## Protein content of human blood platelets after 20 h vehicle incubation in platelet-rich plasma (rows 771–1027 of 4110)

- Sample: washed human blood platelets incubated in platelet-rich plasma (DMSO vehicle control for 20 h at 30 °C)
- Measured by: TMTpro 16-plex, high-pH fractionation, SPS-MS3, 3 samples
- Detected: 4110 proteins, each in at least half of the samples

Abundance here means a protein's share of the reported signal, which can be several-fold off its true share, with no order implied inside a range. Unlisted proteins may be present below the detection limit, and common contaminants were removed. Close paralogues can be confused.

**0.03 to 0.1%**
{"Gene": "A0A140VJG8", "Name": "Catechol O-methyltransferase"}
{"Gene": "A0A140VK39", "Name": "Protein phosphatase methylesterase 1"}
{"Gene": "A0A1U9X8J6", "Name": "Superkiller complex protein 2"}
{"Gene": "A0A3B3ISV5", "Name": "Leucine-rich repeat-containing protein 57"}
{"Gene": "A8K6Y1", "Name": "cDNA FLJ75526, highly similar to Homo sapiens proliferation-associated 2G4, 38kDa (PA2G4), mRNA"}
{"Gene": "A8KA19", "Name": "Exportin-T"}
{"Gene": "ACAP2", "Name": "Arf-GAP with coiled-coil, ANK repeat and PH domain-containing protein 2"}
{"Gene": "ACSL5", "Name": "Long-chain-fatty-acid--CoA ligase 5"}
{"Gene": "AGPS", "Name": "Alkyldihydroxyacetonephosphate synthase, peroxisomal"}
{"Gene": "AHCY", "Name": "Adenosylhomocysteinase"}
{"Gene": "AIMP1", "Name": "Aminoacyl tRNA synthase complex-interacting multifunctional protein 1"}
{"Gene": "ALAD", "Name": "Delta-aminolevulinic acid dehydratase"}
{"Gene": "ANXA3", "Name": "Annexin A3"}
{"Gene": "AP2M1", "Name": "AP-2 complex subunit mu"}
{"Gene": "ARHGEF1", "Name": "Rho guanine nucleotide exchange factor (GEF) 1, isoform CRA_e"}
{"Gene": "ARHGEF12", "Name": "ARHGEF12"}
{"Gene": "ARMC6", "Name": "Armadillo repeat-containing protein 6"}
{"Gene": "ARPC1B", "Name": "Actin-related protein 2/3 complex subunit"}
{"Gene": "ARPC4", "Name": "Actin-related protein 2/3 complex subunit 4"}
{"Gene": "ATG3", "Name": "Ubiquitin-like-conjugating enzyme ATG3"}
{"Gene": "ATP11B", "Name": "Phospholipid-transporting ATPase IF"}
{"Gene": "B2R776", "Name": "K(+) channel subunit beta-2"}
{"Gene": "B2RAP9", "Name": "Interleukin-1 receptor-associated kinase 4"}
{"Gene": "B4DFL1", "Name": "Dihydrolipoyl dehydrogenase"}
{"Gene": "B4DT77", "Name": "Annexin"}
{"Gene": "BLVRB", "Name": "Flavin reductase (NADPH)"}
{"Gene": "C1QBP", "Name": "Complement component 1 Q subcomponent-binding protein, mitochondrial"}
{"Gene": "CAPNS1", "Name": "Calpain small subunit 1"}
{"Gene": "CASP6", "Name": "Caspase-6"}
{"Gene": "CDV3", "Name": "Protein CDV3 homolog"}
{"Gene": "CEP131", "Name": "Centrosomal protein of 131 kDa"}
{"Gene": "CEP170", "Name": "Centrosomal protein 170kDa"}
{"Gene": "DAB2", "Name": "Disabled homolog 2"}
{"Gene": "DDAH2", "Name": "Putative hydrolase DDAH2"}
{"Gene": "DDX1", "Name": "ATP-dependent RNA helicase DDX1"}
{"Gene": "DOK3", "Name": "Docking protein 3"}
{"Gene": "DPP3", "Name": "Dipeptidyl peptidase 3"}
{"Gene": "DYNC1LI1", "Name": "Cytoplasmic dynein 1 light intermediate chain 1"}
{"Gene": "ECE1", "Name": "Endothelin-converting enzyme 1"}
{"Gene": "EEF2", "Name": "Elongation factor 2"}
{"Gene": "EFL1", "Name": "Elongation factor-like GTPase 1"}
{"Gene": "EHBP1L1", "Name": "EH domain-binding protein 1-like protein 1"}
{"Gene": "EHD4", "Name": "EH-domain containing 4, isoform CRA_a"}
{"Gene": "EHHADH", "Name": "Peroxisomal bifunctional enzyme"}
{"Gene": "EIF2B1", "Name": "Translation initiation factor eIF2B subunit alpha"}
{"Gene": "EIF3B", "Name": "Eukaryotic translation initiation factor 3 subunit B"}
{"Gene": "EIF3F", "Name": "Eukaryotic translation initiation factor 3 subunit F"}
{"Gene": "ELMO1", "Name": "Engulfment and cell motility protein 1"}
{"Gene": "EML4", "Name": "Echinoderm microtubule-associated protein-like 4"}
{"Gene": "ETFA", "Name": "Electron transfer flavoprotein subunit alpha, mitochondrial"}
{"Gene": "EXOC4", "Name": "Exocyst complex component 4"}
{"Gene": "FES", "Name": "Tyrosine-protein kinase Fes/Fps"}
{"Gene": "FGD4", "Name": "FGD4"}
{"Gene": "FNBP1L", "Name": "Formin-binding protein 1-like"}
{"Gene": "GATM", "Name": "Glycine amidinotransferase"}
{"Gene": "GGA1", "Name": "ADP-ribosylation factor-binding protein GGA1"}
{"Gene": "GK", "Name": "Glycerol kinase"}
{"Gene": "GNAZ", "Name": "Guanine nucleotide-binding protein G(z) subunit alpha"}
{"Gene": "hCG_40889", "Name": "HCG40889, isoform CRA_b"}
{"Gene": "HEL-215", "Name": "Prohibitin"}
{"Gene": "HEL-75", "Name": "Glutathione reductase"}
{"Gene": "HEL-S-34", "Name": "Epididymis secretory protein Li 34"}
{"Gene": "HEL-S-66p", "Name": "Inorganic diphosphatase"}
{"Gene": "HEL-S-95", "Name": "Epididymis secretory protein Li 95"}
{"Gene": "HERC4", "Name": "Hect domain and RLD 4, isoform CRA_b"}
{"Gene": "HNRPK", "Name": "Heterogeneous nuclear ribonucleoprotein K"}
{"Gene": "HSD17B10", "Name": "Epididymis secretory sperm binding protein"}
{"Gene": "HSD17B12", "Name": "Very-long-chain 3-oxoacyl-CoA reductase"}
{"Gene": "IDH3B", "Name": "Isocitrate dehydrogenase [NAD] subunit beta, mitochondrial"}
{"Gene": "IMUP", "Name": "Immortalization up-regulated protein"}
{"Gene": "ITPRID2", "Name": "Protein ITPRID2"}
{"Gene": "LPP", "Name": "LPP protein"}
{"Gene": "MAP1A", "Name": "Microtubule-associated protein 1A"}
{"Gene": "MGLL", "Name": "Monoglyceride lipase"}
{"Gene": "MICU1", "Name": "Calcium uptake protein 1, mitochondrial"}
{"Gene": "MPRIP", "Name": "Myosin phosphatase Rho-interacting protein"}
{"Gene": "MTOR", "Name": "Serine/threonine-protein kinase mTOR"}
{"Gene": "NEK9", "Name": "Serine/threonine-protein kinase Nek9"}
{"Gene": "NHERF1", "Name": "Na(+)/H(+) exchange regulatory cofactor NHE-RF1"}
{"Gene": "NLRX1", "Name": "NLR family member X1"}
{"Gene": "NRGN", "Name": "Neurogranin"}
{"Gene": "OTUB1", "Name": "Ubiquitin thioesterase"}
{"Gene": "OXCT1", "Name": "Succinyl-CoA:3-ketoacid coenzyme A transferase 1, mitochondrial"}
{"Gene": "PANX1", "Name": "Pannexin-1"}
{"Gene": "PARD3", "Name": "Partitioning defective 3 homolog"}
{"Gene": "PIK3CB", "Name": "Phosphatidylinositol 4,5-bisphosphate 3-kinase catalytic subunit beta isoform"}
{"Gene": "PIK3CG", "Name": "Phosphatidylinositol-4,5-bisphosphate 3-kinase"}
{"Gene": "PITPNA", "Name": "Phosphatidylinositol transfer protein alpha isoform"}
{"Gene": "PITPNC1", "Name": "Cytoplasmic phosphatidylinositol transfer protein 1"}
{"Gene": "PLCB3", "Name": "1-phosphatidylinositol 4,5-bisphosphate phosphodiesterase beta-3"}
{"Gene": "PPFIA1", "Name": "Liprin-alpha-1"}
{"Gene": "PPP1CA", "Name": "Serine/threonine-protein phosphatase PP1-alpha catalytic subunit"}
{"Gene": "PPP2R5A", "Name": "Serine/threonine-protein phosphatase 2A 56 kDa regulatory subunit alpha isoform"}
{"Gene": "PPP6R3", "Name": "Serine/threonine-protein phosphatase 6 regulatory subunit 3"}
{"Gene": "PRDX1", "Name": "Peroxiredoxin-1"}
{"Gene": "PRDX3", "Name": "Thioredoxin-dependent peroxide reductase, mitochondrial"}
{"Gene": "PROSER2", "Name": "Proline and serine-rich protein 2"}
{"Gene": "PRRC1", "Name": "Protein PRRC1"}
{"Gene": "PSMA1", "Name": "Proteasome subunit alpha type-1"}
{"Gene": "PSMD8", "Name": "26S proteasome non-ATPase regulatory subunit 8"}
{"Gene": "PTK2", "Name": "Focal adhesion kinase 1"}
{"Gene": "Q59GL6", "Name": "Mitogen-activated protein kinase kinase kinase"}
{"Gene": "Q5U043", "Name": "S-(hydroxymethyl)glutathione dehydrogenase"}
{"Gene": "Q8TAS0", "Name": "ATP synthase subunit gamma"}
{"Gene": "RAB37", "Name": "RAB37, member RAS oncogene family, isoform CRA_c"}
{"Gene": "RAB6A", "Name": "Ras-related protein Rab-6A"}
{"Gene": "RAD23B", "Name": "UV excision repair protein RAD23 homolog B"}
{"Gene": "RALB", "Name": "Ras-related protein Ral-B"}
{"Gene": "RIPOR3", "Name": "RIPOR family member 3"}
{"Gene": "RTN4", "Name": "Reticulon"}
{"Gene": "RUVBL1", "Name": "RuvB-like helicase"}
{"Gene": "RUVBL2", "Name": "RuvB-like 2"}
{"Gene": "SAMM50", "Name": "Sorting and assembly machinery component 50 homolog"}
{"Gene": "SERPINE1", "Name": "Serpin peptidase inhibitor, clade E (Nexin, plasminogen activator inhibitor type 1), member 1, isoform CRA_b"}
{"Gene": "SH3BGRL2", "Name": "SH3 domain-binding glutamic acid-rich-like protein 2"}
{"Gene": "SH3PXD2A", "Name": "SH3 and PX domain-containing protein 2A"}
{"Gene": "SHMT2", "Name": "Serine hydroxymethyltransferase, mitochondrial"}
{"Gene": "SLC25A11", "Name": "Mitochondrial 2-oxoglutarate/malate carrier protein"}
{"Gene": "SMS", "Name": "Spermine synthase"}
{"Gene": "SOD2", "Name": "Superoxide dismutase"}
{"Gene": "STON2", "Name": "Stonin 2"}
{"Gene": "STXBP3", "Name": "Syntaxin-binding protein 3"}
{"Gene": "SUSD1", "Name": "Sushi domain-containing protein 1"}
{"Gene": "TBC1D13", "Name": "TBC1 domain family member 13"}
{"Gene": "TMX3", "Name": "Protein disulfide-isomerase TMX3"}
{"Gene": "TRIM25", "Name": "E3 ubiquitin/ISG15 ligase TRIM25"}
{"Gene": "TRIP10", "Name": "Cdc42-interacting protein 4"}
{"Gene": "UBE2L3", "Name": "Ubiquitin-conjugating enzyme E2L 3, isoform CRA_a"}
{"Gene": "UPF1", "Name": "Regulator of nonsense transcripts 1"}
{"Gene": "USP15", "Name": "Ubiquitin carboxyl-terminal hydrolase 15"}
{"Gene": "VPS33B", "Name": "Vacuolar protein sorting 33-like protein B isoform 1"}
{"Gene": "WAS", "Name": "Actin nucleation-promoting factor WAS"}
{"Gene": "WASHC2C", "Name": "WASH complex subunit 2C"}
{"Gene": "WASPIP", "Name": "Wiskott-Aldrich syndrome protein interacting protein, isoform CRA_a"}
{"Gene": "YKT6", "Name": "SNARE protein Ykt6"}

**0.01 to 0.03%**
{"Gene or accession": "A0A140VJL8", "Protein name": "Inositol-1-monophosphatase"}
{"Gene or accession": "A0A1U9X7H4", "Protein name": "C3/C5 convertase"}
{"Gene or accession": "A0A384MEE7", "Protein name": "Epididymis secretory sperm binding protein"}
{"Gene or accession": "A0A384MTY2", "Protein name": "Epididymis secretory sperm binding protein"}
{"Gene or accession": "A8K5W7", "Protein name": "Isoleucyl-tRNA synthetase"}
{"Gene or accession": "ADD1", "Protein name": "Alpha-adducin"}
{"Gene or accession": "AHSG", "Protein name": "Alpha-2-HS-glycoprotein"}
{"Gene or accession": "AK1", "Protein name": "Adenylate kinase isoenzyme 1"}
{"Gene or accession": "ANKFY1", "Protein name": "Rabankyrin-5"}
{"Gene or accession": "ANXA2", "Protein name": "Annexin A2"}
{"Gene or accession": "AP2A2", "Protein name": "AP-2 complex subunit alpha-2"}
{"Gene or accession": "APOH", "Protein name": "Apolipoprotein H"}
{"Gene or accession": "ASL", "Protein name": "Argininosuccinate lyase isoform 1"}
{"Gene or accession": "ATL1", "Protein name": "Atlastin GTPase 1 isoform 1"}
{"Gene or accession": "B2R5M9", "Protein name": "Procollagen-lysine 5-dioxygenase"}
{"Gene or accession": "B3KTT6", "Protein name": "cDNA FLJ38699 fis, clone KIDNE2002168, highly similar to Short chain 3-hydroxyacyl-CoA dehydrogenase, mitochondrial"}
{"Gene or accession": "B4DHD5", "Protein name": "cDNA FLJ57979, highly similar to FERM domain-containing protein 4B"}
{"Gene or accession": "B4DJ12", "Protein name": "cDNA FLJ58355, highly similar to Tyrosine-protein phosphatase non-receptor type 23"}
{"Gene or accession": "B4DJB4", "Protein name": "Isocitrate dehydrogenase"}
{"Gene or accession": "B4DMR3", "Protein name": "cDNA FLJ51896, highly similar to Glia-derived nexin"}
{"Gene or accession": "BICD2", "Protein name": "Protein bicaudal D homolog 2"}
{"Gene or accession": "CBR1", "Protein name": "Carbonyl reductase [NADPH] 1"}
{"Gene or accession": "CD84", "Protein name": "SLAM family member 5"}
{"Gene or accession": "CLASP1", "Protein name": "CLIP-associating protein 1"}
{"Gene or accession": "CNOT1", "Protein name": "CCR4-NOT transcription complex subunit 1"}
{"Gene or accession": "CRYL1", "Protein name": "Crystallin, lambda 1, isoform CRA_a"}
{"Gene or accession": "CTSD", "Protein name": "Cathepsin D"}
{"Gene or accession": "CUL1", "Protein name": "Cullin-1"}
{"Gene or accession": "CUL5", "Protein name": "Cullin-5"}
{"Gene or accession": "CZIB", "Protein name": "CXXC motif containing zinc binding protein"}
{"Gene or accession": "DAPP1", "Protein name": "Dual adapter for phosphotyrosine and 3-phosphotyrosine and 3-phosphoinositide"}
{"Gene or accession": "DDOST", "Protein name": "Dolichyl-diphosphooligosaccharide--protein glycosyltransferase 48 kDa subunit"}
{"Gene or accession": "DKFZp686B22130", "Protein name": "Uncharacterized protein DKFZp686B22130"}
{"Gene or accession": "DMXL1", "Protein name": "DmX-like protein 1"}
{"Gene or accession": "DNAJB11", "Protein name": "DnaJ homolog subfamily B member 11"}
{"Gene or accession": "DNAJC7", "Protein name": "DnaJ homolog subfamily C member 7"}
{"Gene or accession": "DTYMK", "Protein name": "dTMP kinase"}
{"Gene or accession": "EIF2A", "Protein name": "Eukaryotic translation initiation factor 2A"}
{"Gene or accession": "EIF3E", "Protein name": "Eukaryotic translation initiation factor 3 subunit E"}
{"Gene or accession": "EIF3M", "Protein name": "Eukaryotic translation initiation factor 3 subunit M"}
{"Gene or accession": "EMC1", "Protein name": "ER membrane protein complex subunit 1"}
{"Gene or accession": "EML3", "Protein name": "Echinoderm microtubule-associated protein-like 3"}
{"Gene or accession": "EPHX2", "Protein name": "Bifunctional epoxide hydrolase 2"}
{"Gene or accession": "ERBIN", "Protein name": "Erbin"}
{"Gene or accession": "ESAM", "Protein name": "Endothelial cell-selective adhesion molecule"}
{"Gene or accession": "FAM120A", "Protein name": "Constitutive coactivator of PPAR-gamma-like protein 1"}
{"Gene or accession": "FGD3", "Protein name": "FYVE, RhoGEF and PH domain containing 3, isoform CRA_a"}
{"Gene or accession": "GATD3B", "Protein name": "Putative glutamine amidotransferase-like class 1 domain-containing protein 3B, mitochondrial"}
{"Gene or accession": "GIT1", "Protein name": "ARF GTPase-activating protein GIT1"}
{"Gene or accession": "GLG1", "Protein name": "Golgi apparatus protein 1"}
{"Gene or accession": "GNA13", "Protein name": "Guanine nucleotide binding protein (G protein), alpha 13, isoform CRA_a"}
{"Gene or accession": "GP1BB", "Protein name": "Platelet glycoprotein Ib beta chain"}
{"Gene or accession": "GPX1", "Protein name": "Glutathione peroxidase 1"}
{"Gene or accession": "GRK6", "Protein name": "G protein-coupled receptor kinase"}
{"Gene or accession": "GSTK1", "Protein name": "Glutathione S-transferase kappa 1"}
{"Gene or accession": "HEATR5B", "Protein name": "HEAT repeat containing 5B"}
{"Gene or accession": "HECTD4", "Protein name": "Probable E3 ubiquitin-protein ligase HECTD4"}
{"Gene or accession": "HEL-S-51", "Protein name": "Gc-globulin"}
{"Gene or accession": "HEL-S-95n", "Protein name": "Epididymis secretory sperm binding protein Li 95n"}
{"Gene or accession": "HEL20", "Protein name": "Epididymis luminal protein 20"}
{"Gene or accession": "hEMMPRIN", "Protein name": "Basigin"}
{"Gene or accession": "HMGCL", "Protein name": "3-hydroxy-3-methylglutarate-CoA lyase"}
{"Gene or accession": "IGH@", "Protein name": "IGH@ protein"}
{"Gene or accession": "IL18", "Protein name": "Interleukin-18"}
{"Gene or accession": "IQGAP1", "Protein name": "IQ motif containing GTPase activating protein 1"}
{"Gene or accession": "ITSN2", "Protein name": "Intersectin 2"}
{"Gene or accession": "KATNAL1", "Protein name": "Katanin p60 ATPase-containing subunit A-like 1"}
{"Gene or accession": "KPNA1", "Protein name": "Importin subunit alpha"}
{"Gene or accession": "LETM1", "Protein name": "Mitochondrial proton/calcium exchanger protein"}
{"Gene or accession": "LIPA", "Protein name": "Lysosomal acid lipase/cholesteryl ester hydrolase"}
{"Gene or accession": "MAPRE1", "Protein name": "Microtubule-associated protein RP/EB family member 1"}
{"Gene or accession": "MAVS", "Protein name": "Mitochondrial antiviral-signaling protein"}
{"Gene or accession": "ME1", "Protein name": "NADP-dependent malic enzyme"}
{"Gene or accession": "MERP1", "Protein name": "Mammalian ependymin-related protein 1"}
{"Gene or accession": "MLKL", "Protein name": "Mixed lineage kinase domain-like protein"}
{"Gene or accession": "MTSS1", "Protein name": "Protein MTSS 1"}
{"Gene or accession": "NAPRT", "Protein name": "Nicotinate phosphoribosyltransferase"}
{"Gene or accession": "NEK7", "Protein name": "Serine/threonine-protein kinase Nek7"}
{"Gene or accession": "NID2", "Protein name": "Nidogen-2"}
{"Gene or accession": "NIPSNAP3A", "Protein name": "Protein NipSnap homolog 3A"}
{"Gene or accession": "OGA", "Protein name": "Protein O-GlcNAcase"}
{"Gene or accession": "OXSR1", "Protein name": "Serine/threonine-protein kinase OSR1"}
{"Gene or accession": "PABPC1", "Protein name": "Polyadenylate-binding protein 1"}
{"Gene or accession": "PCCA", "Protein name": "Propionyl-CoA carboxylase alpha chain, mitochondrial"}
{"Gene or accession": "PCYT2", "Protein name": "Ethanolamine-phosphate cytidylyltransferase"}
{"Gene or accession": "PDHX", "Protein name": "Pyruvate dehydrogenase protein X component, mitochondrial"}
{"Gene or accession": "PGM2L1", "Protein name": "Glucose 1,6-bisphosphate synthase"}
{"Gene or accession": "PITPNM2", "Protein name": "Membrane-associated phosphatidylinositol transfer protein 2"}
{"Gene or accession": "PLEKHO2", "Protein name": "Pleckstrin homology domain-containing family O member 2"}
{"Gene or accession": "PRKAG1", "Protein name": "5'-AMP-activated protein kinase subunit gamma-1"}
{"Gene or accession": "PRUNE1", "Protein name": "Exopolyphosphatase PRUNE1"}
{"Gene or accession": "PSMD11", "Protein name": "26S proteasome non-ATPase regulatory subunit 11"}
{"Gene or accession": "PSMD6", "Protein name": "26S proteasome non-ATPase regulatory subunit 6"}
{"Gene or accession": "PTPA", "Protein name": "Serine/threonine-protein phosphatase 2A activator"}
{"Gene or accession": "PVALB", "Protein name": "Parvalbumin"}
{"Gene or accession": "Q13850", "Protein name": "Peripheral-type benzodiazepine receptor"}
{"Gene or accession": "Q2TNB3", "Protein name": "Cell migration-inducing protein 22"}
{"Gene or accession": "Q53F91", "Protein name": "Villin-1"}
{"Gene or accession": "Q59ET0", "Protein name": "1,4-alpha-glucan branching enzyme"}
{"Gene or accession": "Q59GT1", "Protein name": "I-kappa-B kinase"}
{"Gene or accession": "RAB18", "Protein name": "Ras-related protein Rab-18"}
{"Gene or accession": "RAN", "Protein name": "GTP-binding nuclear protein Ran"}
{"Gene or accession": "RENBP", "Protein name": "N-acylglucosamine 2-epimerase"}
{"Gene or accession": "RPS12", "Protein name": "Small ribosomal subunit protein eS12"}
{"Gene or accession": "RRAS", "Protein name": "Ras-related protein R-Ras"}
{"Gene or accession": "SEPT9", "Protein name": "Septin 9, isoform CRA_a"}
{"Gene or accession": "SH3KBP1", "Protein name": "SH3 domain-containing kinase-binding protein 1"}
{"Gene or accession": "SNX17", "Protein name": "Sorting nexin-17"}
{"Gene or accession": "STK39", "Protein name": "Non-specific serine/threonine protein kinase"}
{"Gene or accession": "TBC1D23", "Protein name": "TBC1 domain family member 23"}
{"Gene or accession": "TC2N", "Protein name": "Tandem C2 domains nuclear protein"}
{"Gene or accession": "TDRP", "Protein name": "Testis development-related protein"}
{"Gene or accession": "TEX2", "Protein name": "Testis-expressed protein 2"}
{"Gene or accession": "TFRC", "Protein name": "Transferrin receptor protein 1"}
{"Gene or accession": "TM9SF4", "Protein name": "Transmembrane 9 superfamily member"}
{"Gene or accession": "TNPO3", "Protein name": "Transportin-3"}
{"Gene or accession": "TOM1L2", "Protein name": "TOM1-like protein 2"}
{"Gene or accession": "TPMT", "Protein name": "Thiopurine S-methyltransferase"}
{"Gene or accession": "USP4", "Protein name": "Ubiquitin carboxyl-terminal hydrolase"}
{"Gene or accession": "VAV3", "Protein name": "Guanine nucleotide exchange factor VAV3"}
{"Gene or accession": "VPS26B", "Protein name": "Vacuolar protein sorting 26 homolog B (Yeast), isoform CRA_a"}
{"Gene or accession": "ZMPSTE24", "Protein name": "CAAX prenyl protease 1 homolog"}